**NIBAN1 Niban apoptosis regulator 1, Bos taurus**

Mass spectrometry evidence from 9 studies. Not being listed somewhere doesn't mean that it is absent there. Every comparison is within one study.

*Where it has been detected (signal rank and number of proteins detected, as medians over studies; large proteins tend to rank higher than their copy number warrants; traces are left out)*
- submandibular gland	rank 380 of 3100 (1 study)
- corpus luteum	rank 370 of 1700 (1 study)
- granulosa cells	rank 970 of 4100 (1 study)
- myoblasts	rank 1700 of 4800 (1 study)
- arcuate nucleus	rank 1700 of 4300 (1 study)
- kidney	rank 2200 of 5200 (1 study)

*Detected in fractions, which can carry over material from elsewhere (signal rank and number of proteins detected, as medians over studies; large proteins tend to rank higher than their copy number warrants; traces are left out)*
- uterine fluid, extracellular vesicles	rank 370 of 2100 (1 study)
- heart, mitochondria	rank 900 of 3500 (1 study)

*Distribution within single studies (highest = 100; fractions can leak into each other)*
- ovarian medulla decellularized extracellular matrix 100, endometrium decellularized extracellular matrix 52, ovarian cortex decellularized extracellular matrix 39, oviduct decellularized extracellular matrix 22

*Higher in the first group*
- primary bovine myoblast lines derived from skeletal muscle and expanded in culture | conventional differentiation medium vs undifferentiated myoblasts in myoblast medium | 2.1× (n=2)

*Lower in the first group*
- corpus luteum of German Fleckvieh dairy cows | estrous cycle day >18 vs day 13-17 (regression) | 2× (n=8)

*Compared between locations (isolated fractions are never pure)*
- Bos taurus decellularized extracellular matrix | endometrium vs oviduct | 2.4× higher (n=10)
- Bos taurus decellularized extracellular matrix | ovarian cortex vs ovarian medulla | 2.4× lower (n=10)